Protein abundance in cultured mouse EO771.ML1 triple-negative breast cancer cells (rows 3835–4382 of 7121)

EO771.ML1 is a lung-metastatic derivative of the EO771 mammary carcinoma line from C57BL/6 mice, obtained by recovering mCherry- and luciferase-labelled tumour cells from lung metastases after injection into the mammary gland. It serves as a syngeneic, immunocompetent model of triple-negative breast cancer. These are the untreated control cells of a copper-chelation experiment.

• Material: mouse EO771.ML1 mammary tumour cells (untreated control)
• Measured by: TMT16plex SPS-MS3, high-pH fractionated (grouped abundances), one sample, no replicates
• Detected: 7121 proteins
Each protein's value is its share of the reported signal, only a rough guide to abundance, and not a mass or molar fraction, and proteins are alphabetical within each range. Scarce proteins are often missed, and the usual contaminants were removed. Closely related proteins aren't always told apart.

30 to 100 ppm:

| Gene | Description |
| --- | --- |
| 1810030O07Rik | Uncharacterized protein |
| 2410004B18Rik | UPF0690 protein C1orf52 homolog |
| 4922501C03Rik | Centrosomal protein of 162 kDa |
| 4931406C07Rik | Ester hydrolase C11orf54 homolog |
| 8430419L09Rik | RIKEN cDNA 8430419L09 |
| 9130401M01Rik | Uncharacterized protein C8orf76 homolog |
| Abhd17b | Alpha/beta hydrolase domain-containing protein 17B |
| Abhd4 | (Lyso)-N-acylphosphatidylethanolamine lipase |
| Abracl | Costars family protein ABRACL |
| Acsf2 | Medium-chain acyl-CoA ligase ACSF2, mitochondrial |
| Adnp2 | Activity-dependent neuroprotector homeobox protein 2 |
| Adprh | ADP-ribosylarginine hydrolase, isoform CRA_a |
| Adrbk1 | G protein-coupled receptor kinase |
| Afg1l | AFG1-like ATPase |
| Agap3 | Arf-GAP with GTPase, ANK repeat and PH domain-containing protein 3 |
| Agfg2 | Arf-GAP domain and FG repeat-containing protein 2 |
| Ahcyl2 | Putative adenosylhomocysteinase 3 |
| Aif1l | Allograft inflammatory factor 1-like |
| Ak6 | Adenylate kinase isoenzyme 6 |
| Alg11 | Mannosyltransferase IV(V) |
| Anapc10 | Anaphase-promoting complex subunit 10 |
| Ankrd11 | Ankrd11 protein |
| Ankrd27 | Ankyrin repeat domain-containing protein 27 |
| Ankrd46 | Ankyrin repeat domain-containing protein 46 |
| Ano10 | Anoctamin-10 |
| Ap1s1 | AP-1 complex subunit sigma-1A |
| Ap4e1 | AP-4 complex subunit epsilon-1 |
| Arid1b | AT-rich interactive domain-containing protein 1B |
| Arih2 | RBR-type E3 ubiquitin transferase |
| Arl11 | ADP-ribosylation factor-like protein 11 |
| Arl6 | ADP-ribosylation factor-like 6 |
| Armc10 | Armadillo repeat-containing protein 10 |
| Arpc3 | Actin-related protein 2/3 complex subunit 3 |
| Arrb2 | Arrestin, beta 2 |
| Atad5 | ATPase family AAA domain-containing protein 5 |
| Atf6 | Cyclic AMP-dependent transcription factor ATF-6 alpha |
| Atg3 | Ubiquitin-like-conjugating enzyme ATG3 |
| Atg5 | Autophagy protein 5 |
| Atp6ap2 | Renin/prorenin receptor |
| Atp6v1f | V-type proton ATPase subunit F |
| Atpaf2 | ATP synthase mitochondrial F1 complex assembly factor 2 |
| Atrip | ATR-interacting protein |
| Auh | Methylglutaconyl-CoA hydratase, mitochondrial |
| Aurkb | Aurora kinase B |
| Aven | Cell death regulator Aven |
| Baat1 | BRCA1-associated ATM activator 1 |
| Babam1 | BRISC and BRCA1-A complex member 1 |
| Bag4 | BCL2-associated athanogene 4 |
| Bcap29 | Uncharacterized protein |
| Bcas3 | Breast carcinoma-amplified sequence 3 homolog |
| Bclaf3 | BCLAF1 and THRAP3 family member 3 |
| Bend3 | BEN domain-containing protein 3 |
| Bin2 | Bridging integrator 2 |
| Blm | Bloom syndrome protein homolog |
| Blvra | Biliverdin reductase A |
| Btf3l4 | Transcription factor BTF3 |
| Bud31 | Protein BUD31 homolog |
| Cabin1 | Calcineurin binding protein 1, isoform CRA_a |
| Cask | Cask protein |
| Caskin2 | Caskin-2 |
| Casp1 | Caspase-1 |
| Casp12 | Caspase-12 |
| Casp2 | Caspase-2 |
| Cbr4 | 3-oxoacyl-[acyl-carrier-protein] reductase |
| Cbx4 | E3 SUMO-protein ligase CBX4 |
| Ccdc12 | Coiled-coil domain-containing protein 12 |
| Ccdc137 | Coiled-coil domain-containing protein 137 |
| Ccdc186 | Coiled-coil domain-containing protein 186 |
| Ccdc21 | Centrosomal protein of 85 kDa |
| Ccdc86 | Coiled-coil domain-containing protein 86 |
| Ccdc9 | Coiled-coil domain-containing protein 9 |
| Ccdc91 | Coiled-coil domain containing 91 |
| Ccm2 | Cerebral cavernous malformations protein 2 homolog |
| Ccnk | Cyclin-K |
| Ccpg1 | Cell cycle progression 1, isoform CRA_d |
| Cd151 | CD151 antigen |
| Cdan1 | Codanin-1 |
| Cdca3 | Cell division cycle-associated protein 3 |
| Cdca8 | Borealin |
| Cdh13 | Cadherin 13 |
| Cdr2l | Cerebellar degeneration-related protein 2-like |
| Cenpq | Centromere protein Q |
| Cep43 | Centrosomal protein 43 |
| Cep97 | Centrosomal protein of 97 kDa |
| Cfap20 | Cilia- and flagella-associated protein 20 |
| Cggbp1 | CGG triplet repeat-binding protein 1 |
| Chchd6 | MICOS complex subunit Mic25 |
| Chek2 | Serine/threonine-protein kinase Chk2 |
| Chmp2a | Charged multivesicular body protein 2a |
| Chp1 | Calcineurin B homologous protein 1 |
| Chuk | Protein kinase domain-containing protein |
| Clcc1 | Chloride channel CLIC-like 1, isoform CRA_a |
| Clcn3 | H(+)/Cl(-) exchange transporter 3 |
| Clcn5 | H(+)/Cl(-) exchange transporter 5 |
| Clk3 | Dual specificity protein kinase CLK3 |
| Clstn1 | Calsyntenin-1 |
| Cnot4 | CCR4-NOT transcription complex subunit 4 |
| Cnpy2 | Protein canopy homolog 2 |
| Coasy | Bifunctional coenzyme A synthase |
| Col6a2 | Collagen alpha-2(VI) chain |
| Commd10 | COMM domain containing 10, isoform CRA_c |
| Comtd1 | Catechol O-methyltransferase domain-containing protein 1 |
| Cops8 | COP9 signalosome complex subunit 8 |
| Cox7a2 | Cytochrome c oxidase subunit 7A2, mitochondrial |
| Cpeb4 | Cytoplasmic polyadenylation element-binding protein 4 |
| Crabp1 | Cellular retinoic acid-binding protein 1 |
| Crbn | Protein cereblon |
| Cryzl1 | Quinone oxidoreductase-like protein 1 |
| Ctbp2 | Uncharacterized protein |
| Cuedc2 | CUE domain-containing protein 2 |
| Cul7 | Cullin 7 |
| Cwc15 | Spliceosome-associated protein CWC15 homolog |
| Cwc25 | Pre-mRNA-splicing factor CWC25 homolog |
| Cwf19l1 | CWF19-like protein 1 |
| Cwf19l2 | CWF19-like protein 2 |
| Cyb5b | Cytochrome b5 heme-binding domain-containing protein |
| Cybc1 | Cytochrome b-245 chaperone 1 |
| Cyr61 | Cysteine rich protein 61 |
| Czib | CXXC motif containing zinc binding protein |
| Ddrgk1 | DDRGK domain-containing protein 1 |
| Decr2 | Peroxisomal 2,4-dienoyl-CoA reductase |
| Deptor | Depdc6-001 |
| Dgcr14 | Expressed sequence 2 embryonic lethal, isoform CRA_a |
| Dgke | Uncharacterized protein |
| Dhfr | Dihydrofolate reductase |
| Dhrs4 | Uncharacterized protein |
| Dnajb6 | DnaJ homolog subfamily B member 6 |
| Dnajc25 | DnaJ homolog subfamily C member 25 |
| Dnajc5 | DnaJ (Hsp40) homolog, subfamily C, member 5, isoform CRA_b |
| Dok1 | Docking protein 1 |
| Dph1 | 2-(3-amino-3-carboxypropyl)histidine synthase subunit 1 |
| Dph6 | Diphthine--ammonia ligase |
| Dppa2 | Developmental pluripotency associated 2 |
| Dppa4 | Developmental pluripotency-associated protein 4 |
| Dsn1 | Kinetochore-associated protein DSN1 homolog |
| Dtx3l | E3 ubiquitin-protein ligase DTX3L |
| Dvl1 | Segment polarity protein dishevelled homolog DVL-1 |
| Dzip3 | E3 ubiquitin-protein ligase DZIP3 |
| Ears2 | Nondiscriminating glutamyl-tRNA synthetase EARS2, mitochondrial |
| Ecd | Protein ecdysoneless homolog |
| Edem3 | alpha-1,2-Mannosidase |
| Eef1akmt2 | EEF1A lysine methyltransferase 2 |
| Eif2ak2 | Interferon-induced, double-stranded RNA-activated protein kinase |
| Eif4h | RRM domain-containing protein |
| Elf2 | ETS domain-containing protein |
| Emc4 | ER membrane protein complex subunit 4 |
| Endog | Endonuclease G, mitochondrial |
| Epn1 | Epsin-1 |
| Ercc2 | Helicase ATP-binding domain-containing protein |
| Ergic2 | Endoplasmic reticulum-Golgi intermediate compartment protein 2 |
| Erh | Enhancer of rudimentary homolog |
| Erlec1 | Endoplasmic reticulum lectin 1 |
| Ethe1 | Persulfide dioxygenase ETHE1, mitochondrial |
| Etnk1 | Ethanolamine kinase 1 |
| Etv6 | Uncharacterized protein |
| Exosc6 | Exosome complex component MTR3 |
| Exosc8 | CBP-interacting protein 3 |
| Fam114a1 | Protein Noxp20 |
| Fam76a | Protein FAM76A |
| Fam83g | Protein FAM83G |
| Fanca | Fanconi anemia group A protein homolog |
| Fbxo30 | F-box only protein 30 |
| Fbxo4 | F-box only protein 4 |
| Fkbp1a | Peptidyl-prolyl cis-trans isomerase FKBP1A |
| Fn3krp | Ketosamine-3-kinase |
| Fnbp1l | Formin-binding protein 1-like |
| Fosl1 | BZIP domain-containing protein |
| Fpgs | Folylpolyglutamate synthase, mitochondrial |
| Frrs1 | Ferric-chelate reductase 1 |
| Gemin6 | Gem-associated protein 6 |
| Gen1 | Flap endonuclease GEN homolog 1 |
| Ggct | Gamma-glutamylcyclotransferase |
| Ggps1 | Uncharacterized protein |
| Ghdc | Uncharacterized protein |
| Ghitm | Growth hormone-inducible transmembrane protein |
| Gins1 | DNA replication complex GINS protein PSF1 |
| Gins3 | DNA replication complex GINS protein PSF3 |
| Glipr2 | Golgi-associated plant pathogenesis-related protein 1 |
| Gmeb1 | Glucocorticoid modulatory element-binding protein 1 |
| Gmppa | NTP_transferase domain-containing protein |
| Gna11 | Guanine nucleotide binding protein, alpha 11 |
| Gnb4 | Guanine nucleotide-binding protein subunit beta-4 |
| Gne | Bifunctional UDP-N-acetylglucosamine 2-epimerase/N-acetylmannosamine kinase |
| Gnpnat1 | Glucosamine 6-phosphate N-acetyltransferase |
| Golph3l | Golgi phosphoprotein 3-like |
| Gorasp1 | GRASP55_65 domain-containing protein |
| Gorasp2 | Golgi reassembly-stacking protein 2 |
| Gosr1 | Golgi SNAP receptor complex member 1 |
| Gpaa1 | GPI-anchor transamidase component GPAA1 |
| Grap2 | GRB2-related adaptor protein 2, isoform CRA_b |
| Gse1 | Genetic suppressor element 1 |
| Gsk3a | Glycogen synthase kinase-3 alpha |
| Gtf2h3 | General transcription factor IIH, polypeptide 3 |
| Gtf3c5 | General transcription factor 3C polypeptide 5 |
| Gtf3c6 | General transcription factor 3C polypeptide 6 |
| Gtpbp10 | GTP-binding protein 10 |
| Guf1 | Translation factor Guf1, mitochondrial |
| H2-M3 | Histocompatibility 2, M region locus 3 |
| Hacd2 | Very-long-chain (3R)-3-hydroxyacyl-CoA dehydratase 2 |
| Hadh | Hydroxyacyl-coenzyme A dehydrogenase, mitochondrial |
| Haus5 | HAUS augmin-like complex subunit 5 |
| Hdac2 | Histone deacetylase 2 |
| Hdac4 | Histone deacetylase 4 |
| Hdac5 | Histone deacetylase |
| Hdhd3 | Haloacid dehalogenase-like hydrolase domain-containing protein 3 |
| Hectd3 | E3 ubiquitin-protein ligase HECTD3 |
| Hikeshi | Protein Hikeshi |
| Hip1r | Huntingtin-interacting protein 1-related protein |
| Hook2 | Calponin-homology (CH) domain-containing protein |
| Hoxd10 | Homeobox protein Hox-D10 |
| Hps5 | BLOC-2 complex member HPS5 |
| Hps6 | BLOC-2 complex member HPS6 |
| Hscb | Iron-sulfur cluster co-chaperone protein HscB |
| Ice2 | Little elongation complex subunit 2 |
| Iffo2 | Intermediate filament family orphan 2 |
| Ifi211 | Interferon-activable protein 211 |
| Ifi35 | Interferon-induced 35 kDa protein homolog |
| Ifit1 | Antiviral innate immune response effector IFIT1 |
| Ift122 | Intraflagellar transport protein 122 homolog |
| Ift22 | Intraflagellar transport protein 22 homolog |
| Igf2bp3 | Y-box binding protein |
| Impa2 | Inositol-1-monophosphatase |
| Ip6k1 | Kinase |
| Ipo13 | Importin-13 |
| Iqce | IQ domain-containing protein E |
| Iqsec1 | IQ motif and SEC7 domain-containing protein 1 |
| Ireb2 | Iron-responsive element-binding protein 2 |
| Irf2bpl | Probable E3 ubiquitin-protein ligase IRF2BPL |
| Irf3 | IRF tryptophan pentad repeat domain-containing protein |
| Irgq | Immunity-related GTPase family Q protein |
| Itga1 | Integrin alpha-1 |
| Itgb7 | Integrin beta-7 |
| Itpk1 | Inositol-tetrakisphosphate 1-kinase |
| Itpr2 | Inositol 1,4,5-trisphosphate-gated calcium channel ITPR2 |
| Jpt1 | Jupiter microtubule associated homolog 1 |
| Kansl3 | KAT8 regulatory NSL complex subunit 3 |
| Kat2a | Histone acetyltransferase |
| Katnal1 | Katanin p60 ATPase-containing subunit A-like 1 |
| Kbtbd2 | Kelch repeat and BTB domain-containing protein 2 |
| Kdm2b | Lysine-specific demethylase 2B |
| Kdsr | 3-ketodihydrosphingosine reductase |
| Kif3c | Kinesin-like protein |
| Kifc3 | Kinesin-like protein KIFC3 |
| Klc2 | Kinesin light chain 2 |
| Klhdc2 | Kelch domain-containing protein 2 |
| Kpna1 | Importin subunit alpha-5 |
| Lamp2 | Uncharacterized protein |
| Lamtor3 | Ragulator complex protein LAMTOR3 |
| Lancl1 | Glutathione S-transferase LANCL1 |
| Lemd2 | LEM domain-containing protein 2 |
| Leo1 | RNA polymerase-associated protein LEO1 |
| Leprel4 | Endoplasmic reticulum protein SC65 |
| Lgals7 | Galectin |
| Lias | Lipoyl synthase, mitochondrial |
| Lin9 | Protein lin-9 homolog |
| Lmbrd2 | G-protein coupled receptor-associated protein LMBRD2 |
| Lpcat4 | Lysophospholipid acyltransferase LPCAT4 |
| Lpgat1 | Lpgat1 protein |
| Lrch4 | Leucine-rich repeat and calponin homology domain-containing protein 4 |
| Lrig1 | Leucine-rich repeats and immunoglobulin-like domains protein 1 |
| Lrr1 | Leucine-rich repeat protein 1 |
| Lrrc41 | Leucine-rich repeat-containing protein 41 |
| Lrsam1 | E3 ubiquitin-protein ligase LRSAM1 |
| Lsm2 | U6 snRNA-associated Sm-like protein LSm2 |
| Ltbp3 | Latent-transforming growth factor beta-binding protein 3 |
| Lypla1 | Acyl-protein thioesterase 1 |
| Magt1 | Magnesium transporter protein 1 |
| Max | Protein max |
| Mcl1 | Induced myeloid leukemia cell differentiation protein Mcl-1 homolog |
| Mcts2 | Malignant T-cell-amplified sequence 2 |
| Mcub | Calcium uniporter regulatory subunit MCUb, mitochondrial |
| Med13 | Mediator of RNA polymerase II transcription subunit 13 |
| Med16 | Mediator of RNA polymerase II transcription subunit 16 |
| Med29 | Mediator of RNA polymerase II transcription subunit 29 |
| Med6 | Mediator of RNA polymerase II transcription subunit 6 |
| Micu2 | Calcium uptake protein 2, mitochondrial |
| Mien1 | Migration and invasion enhancer 1 |
| Mindy1 | Ubiquitin carboxyl-terminal hydrolase MINDY-1 |
| mKIAA0357 | MKIAA0357 protein |
| Mknk1 | MAP kinase-interacting serine/threonine kinase 1, isoform CRA_b |
| Mlh1 | DNA mismatch repair protein Mlh1 |
| Mlxip | MLX interacting protein, isoform CRA_a |
| Mnat1 | CDK-activating kinase assembly factor MAT1 |
| Mob2 | MOB kinase activator 2 |
| Mphosph6 | M-phase phosphoprotein 6 |
| Mpi | Mannose-6-phosphate isomerase |
| Mrpl16 | Large ribosomal subunit protein uL16m |
| Mrpl20 | 39S ribosomal protein L20, mitochondrial |
| Mrpl27 | Large ribosomal subunit protein bL27m |
| Mrpl44 | Large ribosomal subunit protein mL44 |
| Mrpl45 | Large ribosomal subunit protein mL45 |
| Mrpl47 | Large ribosomal subunit protein uL29m |
| Mrpl48 | 39S ribosomal protein L48, mitochondrial |
| Mrps17 | Small ribosomal subunit protein uS17m |
| Mrps18a | Large ribosomal subunit protein mL66 |
| Mrps24 | Small ribosomal subunit protein uS3m |
| Mrps25 | MFLJ00023 protein |
| Mrps34 | Small ribosomal subunit protein mS34 |
| Mrps6 | Small ribosomal subunit protein bS6m |
| Mrrf | Ribosome-recycling factor, mitochondrial |
| Msra | Mitochondrial peptide methionine sulfoxide reductase |
| Mtf2 | Metal-response element-binding transcription factor 2 |
| Mtmr14 | Phosphatidylinositol-3,5-bisphosphate 3-phosphatase MTMR14 |
| Mtmr9 | Myotubularin-related protein 9 |
| Mtr | Methionine synthase |
| Mvk | Mevalonate kinase |
| Myl12a | Myosin, light chain 12A, regulatory, non-sarcomeric |
| Myo10 | Unconventional myosin-X |
| N6amt2 | EEF1A lysine methyltransferase 1 |
| Nadk | NAD kinase |
| Naip2 | Neuronal apoptosis inhibitory protein 2 |
| Naxe | NAD(P)H-hydrate epimerase |
| Ncln | Nicalin |
| Ncoa7 | Nuclear receptor coactivator 7 |
| Ndfip1 | NEDD4 family-interacting protein 1 |
| Ndnl2 | MFLJ00211 protein |
| Ndrg3 | Protein NDRG3 |
| Ndufb11 | NADH dehydrogenase [ubiquinone] 1 beta subcomplex subunit 11, mitochondrial |
| Ndufs4 | NADH dehydrogenase [ubiquinone] iron-sulfur protein 4, mitochondrial |
| Ndufs7 | NADH dehydrogenase [ubiquinone] iron-sulfur protein 7, mitochondrial |
| Ndufs8 | Uncharacterized protein |
| Necap1 | NECAP endocytosis associated 1 |
| Nedd8 | Ubiquitin-like protein NEDD8 |
| Nenf | Neudesin |
| Nepro | Nucleolus and neural progenitor protein |
| Nfyc | Nfyc protein |
| Nhsl3 | NHS-like protein 3 |
| Nif3l1 | NIF3-like protein 1 |
| Nipsnap3b | Protein NipSnap homolog 3B |
| Nkapd1 | NKAP domain-containing 1 |
| Nmes1 | Normal mucosa of esophagus-specific gene 1 protein |
| Nmnat3 | Nicotinamide/nicotinic acid mononucleotide adenylyltransferase 3 |
| Nsmce2 | E3 SUMO-protein ligase NSE2 |
| Nsun4 | 5-cytosine rRNA methyltransferase NSUN4 |
| Nudt2 | Bis(5'-nucleosyl)-tetraphosphatase [asymmetrical] |
| Nupl1 | MKIAA0410 protein |
| Oas1a | 2'-5'-oligoadenylate synthase 1A |
| Oas3 | 2'-5'-oligoadenylate synthase 3 |
| Obfc1 | CST complex subunit STN1 |
| Odf2 | Outer dense fiber protein 2 |
| Osbpl1a | Oxysterol-binding protein-related protein 1 |
| Oxr1 | Oxidation resistance protein 1 |
| Palld | Palladin |
| Pam | Peptidyl-glycine alpha-amidating monooxygenase |
| Pan3 | PAN2-PAN3 deadenylation complex subunit Pan3 |
| Parp10 | Protein mono-ADP-ribosyltransferase PARP10 |
| Pawr | PRKC apoptosis WT1 regulator protein |
| Pcbd2 | Pterin-4-alpha-carbinolamine dehydratase 2 |
| Pcbp4 | Poly(rC)-binding protein 4 |
| Pcif1 | RIKEN cDNA F730014I05 |
| Pcnp | PEST proteolytic signal-containing nuclear protein |
| Pde4a | 3',5'-cyclic-AMP phosphodiesterase 4A |
| Pdss1 | All trans-polyprenyl-diphosphate synthase PDSS1 |
| Pecr | Peroxisomal trans-2-enoyl-CoA reductase |
| Pex11b | Peroxisomal membrane protein 11B |
| Pfkfb3 | 6-phosphofructo-2-kinase/fructose-2,6-biphosphatase 3 |
| Phf2 | Lysine-specific demethylase PHF2 |
| Pi4kb | Phosphatidylinositol 4-kinase beta |
| Pias1 | Protein inhibitor of activated STAT 1 |
| Pias4 | Uncharacterized protein |
| Pik3ca | Phosphatidylinositol 4,5-bisphosphate 3-kinase catalytic subunit alpha isoform |
| Pisd | Phosphatidylserine decarboxylase proenzyme, mitochondrial |
| Pkp2 | Plakophilin-2 |
| Pkp4 | Plakophilin-4 |
| Plcd1 | Phosphoinositide phospholipase C |
| Plpp1 | Phospholipid phosphatase 1 |
| Pmf1 | Polyamine-modulated factor 1 |
| Pmvk | Phosphomevalonate kinase |
| Pofut1 | GDP-fucose protein O-fucosyltransferase 1 |
| Pold2 | DNA polymerase delta subunit 2 |
| Pole3 | DNA polymerase epsilon subunit 3 |
| Polr1d | RNA polymerase 1-3, isoform CRA_a |
| Polr2h | DNA-directed RNA polymerases I, II, and III subunit RPABC3 |
| Polr3c | RNA polymerase III subunit C3 |
| Pomp | Proteasome maturation protein |
| Pon2 | Serum paraoxonase/arylesterase 2 |
| Ppcs | Phosphopantothenate--cysteine ligase |
| Ppil1 | Peptidyl-prolyl cis-trans isomerase |
| Ppil3 | Peptidyl-prolyl cis-trans isomerase-like 3 |
| Ppox | Protoporphyrinogen oxidase |
| Ppp1r12c | Protein phosphatase 1 regulatory subunit 12C |
| Ppp6r1 | SAPS domain family, member 1 |
| Prag1 | Inactive tyrosine-protein kinase PRAG1 |
| Prelid1 | PRELI domain-containing protein 1, mitochondrial |
| Prkab1 | Protein kinase, AMP-activated, beta 1 non-catalytic subunit, isoform CRA_b |
| Prkaca | cAMP-dependent protein kinase catalytic subunit alpha |
| Prkd2 | Serine/threonine-protein kinase D2 |
| Prorsd1 | Prolyl-tRNA synthetase associated domain-containing protein 1 |
| Prpf38a | Pre-mRNA-splicing factor 38A |
| Prpf39 | Pre-mRNA-processing factor 39 |
| Prr11 | Proline-rich protein 11 |
| Psmb10 | Proteasome subunit beta |
| Psmb3 | Proteasome subunit beta |
| Psmc3ip | Homologous-pairing protein 2 homolog |
| Ptcd1 | Uncharacterized protein |
| Ptgr2 | Prostaglandin reductase 2 |
| Ptms | Ptms protein |
| Ptpn14 | Tyrosine-protein phosphatase non-receptor type 14 |
| Ptrhd1 | Putative peptidyl-tRNA hydrolase PTRHD1 |
| Pwwp3a | PWWP domain-containing DNA repair factor 3A |
| Pycr1 | Pyrroline-5-carboxylate reductase 1, mitochondrial |
| Rab40c | small monomeric GTPase |
| Rab4b | RAB4B, member RAS oncogene family |
| Rab5b | RAB5B, member RAS oncogene family |
| Rab8a | RAB8A, member RAS oncogene family, isoform CRA_a |
| Rala | Ras-related protein Ral-A |
| Ranbp10 | Ran-binding protein 10 |
| Rbbp8 | DNA endonuclease RBBP8 |
| Rbck1 | RanBP-type and C3HC4-type zinc finger-containing protein 1 |
| Rbfa | Putative ribosome-binding factor A, mitochondrial |
| Rbm45 | RNA-binding protein 45 |
| Rbm7 | RNA-binding protein 7 |
| Rbms2 | Scr3 |
| Rcor2 | REST corepressor 2 |
| Reep5 | Receptor expression-enhancing protein |
| Retsat | All-trans-retinol 13,14-reductase |
| Rhod | Ras homolog gene family, member D, isoform CRA_b |
| Rida | 2-iminobutanoate/2-iminopropanoate deaminase |
| Riok1 | Serine/threonine-protein kinase RIO1 |
| Ripk2 | Receptor-interacting serine/threonine-protein kinase 2 |
| Ripor1 | Rho family-interacting cell polarization regulator 1 |
| Rlf | Rearranged L-myc fusion sequence |
| Rlim | E3 ubiquitin-protein ligase RLIM |
| Rnaseh2c | Ribonuclease H2 subunit C |
| Rnf114 | E3 ubiquitin-protein ligase RNF114 |
| Rnf126 | RING-type domain-containing protein |
| Rnf25 | E3 ubiquitin-protein ligase RNF25 |
| Rpa2 | Replication protein A2 |
| Rpf1 | Ribosome production factor 1 |
| Rpl35 | Large ribosomal subunit protein uL29 |
| Rpp25l | Ribonuclease P protein subunit p25-like protein |
| Rprd1a | Regulation of nuclear pre-mRNA domain-containing protein 1A |
| Rprd1b | Regulation of nuclear pre-mRNA domain-containing protein 1B |
| Rras | Ras-related protein R-Ras |
| Samd4a | Protein Smaug homolog 1 |
| Sap130 | Histone deacetylase complex subunit SAP130 |
| Scarf2 | NSR1 |
| Scyl3 | Protein-associating with the carboxyl-terminal domain of ezrin |
| Sdr39u1 | Epimerase family protein SDR39U1 |
| Sec61a1 | Protein transport protein Sec61 subunit alpha isoform 1 |
| Secisbp2 | Selenocysteine insertion sequence-binding protein 2 |
| Sema4c | Semaphorin-4C |
| Serpinb1a | SERPIN domain-containing protein |
| Serpine1 | Plasminogen activator inhibitor 1 |
| Sfxn3 | Sideroflexin-3 |
| Sgpp1 | Sphingosine-1-phosphate phosphatase 1 |
| Sh3glb2 | Endophilin-B2 |
| Sipa1l2 | Signal-induced proliferation-associated 1-like protein 2 |
| Ska3 | SKA complex subunit 3 |
| Skp2 | S-phase kinase-associated protein 2 |
| Slc12a6 | Solute carrier family 12 member 6 |
| Slc25a1 | Tricarboxylate transport protein, mitochondrial |
| Slc25a20 | Solute carrier family 25 (Mitochondrial carnitine/acylcarnitine translocase), member 20 |
| Slc25a51 | Mitochondrial nicotinamide adenine dinucleotide transporter SLC25A51 |
| Slc27a4 | Long-chain fatty acid transport protein 4 |
| Slc35b2 | Adenosine 3'-phospho 5'-phosphosulfate transporter 1 |
| Slc39a1 | Uncharacterized protein |
| Slc9a1 | Sodium/hydrogen exchanger |
| Smarcd1 | SWI/SNF-related matrix-associated actin-dependent regulator of chromatin subfamily D member 1 |
| Smug1 | Single-strand selective monofunctional uracil DNA glycosylase |
| Smyd3 | Histone-lysine N-methyltransferase |
| Snap47 | Synaptosomal-associated protein 47 |
| Snapin | SNARE-associated protein Snapin |
| Snrpd1 | Small nuclear ribonucleoprotein Sm D1 |
| Snx16 | Sorting nexin-16 |
| Snx17 | Sorting nexin-17 |
| Snx7 | Sorting nexin-7 |
| Sox5 | Sox5 protein |
| Spata5l1 | AAA domain-containing protein |
| Spred1 | Sprouty-related, EVH1 domain-containing protein 1 |
| Srsf2 | RRM domain-containing protein |
| Srsf4 | Serine/arginine-rich-splicing factor 4 |
| Srsf5 | Serine/arginine-rich splicing factor 5 |
| Stambp | MPN domain-containing protein |
| Stard13 | StAR-related lipid transfer protein 13 |
| Steap2 | Metalloreductase STEAP2 |
| Stk38 | Serine/threonine-protein kinase 38 |
| Stom | Stomatin |
| Sumf1 | Formylglycine-generating enzyme |
| Sypl | Synaptophysin-like protein |
| Taco1 | Translational activator of cytochrome c oxidase 1 |
| Tada1 | Transcriptional adapter 1 |
| Taf1c | TATA box-binding protein-associated factor RNA polymerase I subunit C |
| Taf5l | WD_REPEATS_REGION domain-containing protein |
| Tap2 | Uncharacterized protein |
| Tbc1d22a | TBC1 domain family member 22A |
| Tbc1d31 | TBC1 domain family member 31 |
| Tcf3 | Transcription factor E2-alpha |
| Tdrd3 | Tudor domain-containing protein 3 |
| Thap12 | 52 kDa repressor of the inhibitor of the protein kinase |
| Tipin | TIMELESS-interacting protein |
| Tlk1 | Serine/threonine-protein kinase tousled-like 1 |
| Tma7-ps | Coiled-coil domain containing 72 |
| Tmed5 | Transmembrane emp24 domain-containing protein 5 |
| Tmem120a | Transmembrane protein 120A |
| Tmem181b-ps | Predicted gene, 547127 |
| Tmem259 | Membralin |
| Tmx1 | Thioredoxin-related transmembrane protein 1 |
| Tnfaip8 | Tumor necrosis factor alpha-induced protein 8 |
| Tom1 | Target of Myb protein 1 |
| Tomm22 | Mitochondrial import receptor subunit TOM22 homolog |
| Tomm5 | Mitochondrial import receptor subunit TOM5 homolog |
| Tomm7 | Mitochondrial import receptor subunit TOM7 homolog |
| Tpcn1 | Uncharacterized protein |
| Tpd52l2 | Tumor protein D54 |
| Tpp1 | Peptidase S53 domain-containing protein |
| Tram1 | Translocating chain-associated membrane protein 1 |
| Trappc11 | Trafficking protein particle complex subunit 11 |
| Trappc4 | Trafficking protein particle complex subunit 4 |
| Trim21 | E3 ubiquitin-protein ligase TRIM21 |
| Trir | Telomerase RNA component interacting RNase |
| Trmt61a | tRNA (adenine(58)-N(1))-methyltransferase catalytic subunit TRMT61A |
| Trpm7 | Transient receptor potential cation channel, subfamily M, member 7 |
| Tsc22d4 | TSC22 domain family protein 4 |
| Tsn | Translin |
| Ttc33 | Tetratricopeptide repeat protein 33 |
| Ube2h | Ubiquitin-conjugating enzyme E2 H |
| Ube2v2 | Ubiquitin-conjugating enzyme E2 variant 2 |
| Ubl4 | Housekeeping protein DXS254E |
| Ubxn6 | UBX domain-containing protein 6 |
| Uggt2 | UDP-glucose glycoprotein glucosyltransferase 2 |
| Uqcrq | Cytochrome b-c1 complex subunit 8 |
| Urgcp | Up-regulator of cell proliferation |
| Urod | Uroporphyrinogen decarboxylase |
| Usp25 | Ubiquitin carboxyl-terminal hydrolase 25 |
| Usp37 | Ubiquitin carboxyl-terminal hydrolase 37 |
| Utp14b | U3 small nucleolar RNA-associated protein 14 homolog B |
| Uxs1 | UDP-glucuronic acid decarboxylase 1 |
| Vkorc1l1 | Vitamin K epoxide reductase complex subunit 1-like protein 1 |
| Vps18 | Vacuolar protein sorting-associated protein 18 homolog |
| Vps26b | Vacuolar protein sorting-associated protein 26B |
| Vps28 | Vacuolar protein sorting-associated protein 28 homolog |
| Vps4a | Vacuolar protein sorting-associated protein 4A |
| Vrk2 | Serine/threonine-protein kinase VRK2 |
| Vti1b | Vesicle transport through interaction with t-SNAREs 1B homolog |
| Wdr19 | WD repeat-containing protein 19 |
| Wdr4 | tRNA (guanine-N(7)-)-methyltransferase non-catalytic subunit WDR4 |
| Wipi2 | WD repeat domain phosphoinositide-interacting protein 2 |
| Wwc2 | Protein WWC2 |
| Yap1 | Transcriptional coactivator YAP1 |
| Zc3h8 | Zinc finger CCCH domain-containing protein 8 |
| Zfand6 | AN1-type zinc finger protein 6 |
| Zfp217 | Zinc finger protein 217 |
| Zfp346 | Zinc finger protein 346 |
| Zfyve19 | Abscission/NoCut checkpoint regulator |
| Zfyve21 | Zinc finger FYVE domain-containing protein 21 |
| Znf385a | Zinc finger protein 385A |
| Zng1 | Zinc-regulated GTPase metalloprotein activator 1 |